# Uncharacterized protein (PF3D7_0627000) in Plasmodium falciparum [C6KTA6]

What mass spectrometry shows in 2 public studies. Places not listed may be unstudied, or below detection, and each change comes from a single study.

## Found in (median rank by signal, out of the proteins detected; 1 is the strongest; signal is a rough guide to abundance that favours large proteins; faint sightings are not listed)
stage V gametocytes: #830 of 2300 (1 study)

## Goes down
DPL deletion vs wild type, day 6 — Plasmodium falciparum IGP2 gametocytes in cultured human red blood cells — quantified only in WT day 6 (n=4)
DPL deletion vs wild type, day 9 — Plasmodium falciparum IGP2 gametocytes in cultured human red blood cells — 10-fold (n=4)
DPL deletion vs wild type, day 12 — Plasmodium falciparum IGP2 gametocytes in cultured human red blood cells — 13-fold (n=4)